TG 18:1_18:2_22:6

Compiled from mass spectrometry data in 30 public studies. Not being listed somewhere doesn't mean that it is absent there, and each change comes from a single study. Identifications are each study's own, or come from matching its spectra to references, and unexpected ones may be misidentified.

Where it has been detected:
* liver (Mus musculus)  5 studies
* blood plasma (Homo sapiens)  2 studies
* ear skin (Mus musculus)  2 studies
* blood serum (Mus musculus)  2 studies
* basal ganglia (Mus musculus)  2 studies
* cerebellum (Mus musculus)  2 studies
* cerebral cortex (Mus musculus)  2 studies
* hippocampus (Mus musculus)  2 studies
* hypothalamus (Mus musculus)  2 studies
* medulla (Mus musculus)  2 studies
* midbrain (Mus musculus)  2 studies
* olfactory bulb (Mus musculus)  2 studies
* pons (Mus musculus)  2 studies
* thalamus (Mus musculus)  2 studies
* Angus cells (Canis lupus familiaris)  1 study
* CML6M cells (Canis lupus familiaris)  1 study
* CMT12 cells (Canis lupus familiaris)  1 study
* CMT27 cells (Canis lupus familiaris)  1 study
* Den-HSA cells (Canis lupus familiaris)  1 study
* Moresco cells (Canis lupus familiaris)  1 study
* Nike cells (Canis lupus familiaris)  1 study
* skeletal muscle (Danio rerio)  1 study
* whole body (Haemonchus contortus)  1 study
* bone (Homo sapiens)  1 study
* A375 cells (Homo sapiens)  1 study
* MIA PaCa-2 cells (Homo sapiens)  1 study
* PANC-1 cells (Homo sapiens)  1 study
* blood (Homo sapiens)  1 study
* adrenal gland (Mus musculus)  1 study
* brown adipose tissue (Mus musculus)  1 study
* eye (Mus musculus)  1 study
* kidney (Mus musculus)  1 study
* skeletal muscle (Mus musculus)  1 study
* small intestine (Mus musculus)  1 study
* testis (Mus musculus)  1 study
* white adipose tissue (Mus musculus)  1 study
* blood plasma (Mus musculus)  1 study
* retina (Mus musculus)  1 study
* adipose tissue (Mus musculus)  1 study
* inguinal adipose tissue (Mus musculus)  1 study
* perigonadal adipose tissue (Mus musculus)  1 study
* heart (Mus musculus)  1 study
* liver tumor (Mus musculus)  1 study
* CD8+ T cells (Mus musculus)  1 study
* pancreatic tumor cancer cells (Mus musculus)  1 study
* perigonadal white adipose tissue (Mus musculus)  1 study
* brain (Mus musculus)  1 study
* blood plasma (Rattus norvegicus)  1 study

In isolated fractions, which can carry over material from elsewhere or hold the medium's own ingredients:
* heart, mitochondria (Mus musculus)  1 study
* blood plasma, lipoprotein fractions (Mus musculus)  1 study

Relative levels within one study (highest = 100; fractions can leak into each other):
* Mus musculus: hypothalamus 100, midbrain 82, olfactory bulb 70, pons 69, down to medulla 36

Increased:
* diabetic kidney disease vs healthy control [blood plasma of adult human donors]: 1.5× (n=15)
* mFOLFIRINOX for 24 h vs vehicle [human MiaPaCa-2 pancreatic cancer cells]: 5.1× (n=3)

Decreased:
* after meal vs before meal, control low-fat diet [blood plasma of rats fed a low-fat control diet]: 2× (n=10)
* after meal vs before meal, high-fat diet [blood plasma of rats fed a high-fat diet]: 2.3× (n=10)
* Fads2 knockout vs wild type [brown adipose tissue of 8-10 week old male C57BL/6J mice]: 2.7× (n=3)
* Fads2 knockout vs wild type [ear skin of 8-10 week old male C57BL/6J mice]: 2.3× (n=3)
* Spade vs wild type at 8 weeks [ear skin of mice at 8 weeks of age]: 2× (n=4)
* Spade vs wild type at 10 weeks [ear skin of mice at 10 weeks of age]: 2.9× (n=3)
* Fads2 knockout vs wild type [liver of 8-10 week old male C57BL/6J mice]: 2.5× (n=3)
* adipocyte-specific ATGL knockout vs control [perigonadal white adipose tissue of adult mice]: 4.6× (n=4)

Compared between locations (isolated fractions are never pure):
* cerebellum vs cerebral cortex [brain regions of 92-week-old wild-type C57BL/6N mice]: 1.7× lower (n=16)